# Arginase, putative (Tc00.1047053507031.90), Trypanosoma cruzi [Q4DSA0]

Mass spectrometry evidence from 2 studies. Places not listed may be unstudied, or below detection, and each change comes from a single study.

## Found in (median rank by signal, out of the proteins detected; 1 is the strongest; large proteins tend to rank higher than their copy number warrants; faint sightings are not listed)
  epimastigotes	#690 of 7500 (1 study)
  trypomastigotes	#950 of 3400 (1 study)
  cultured cells	#1100 of 1900 (1 study)
  amastigotes	#2000 of 4700 (1 study)